== MORN repeat protein, putative (PF3D7_0205200), Plasmodium falciparum [O96147] ==

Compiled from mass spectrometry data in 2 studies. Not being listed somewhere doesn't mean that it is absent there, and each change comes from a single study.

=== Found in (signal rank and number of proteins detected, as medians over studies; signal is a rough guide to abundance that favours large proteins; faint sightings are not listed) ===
  stage V gametocytes	#1400 of 2300 (1 study)

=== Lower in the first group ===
  DPL deletion vs wild type, day 6 [Plasmodium falciparum IGP2 gametocytes in cultured human red blood cells]: 5.3x (n=4)
  DPL deletion vs wild type, day 9 [Plasmodium falciparum IGP2 gametocytes in cultured human red blood cells]: 8.9x (n=4)
  DPL deletion vs wild type, day 12 [Plasmodium falciparum IGP2 gametocytes in cultured human red blood cells]: 11x (n=4)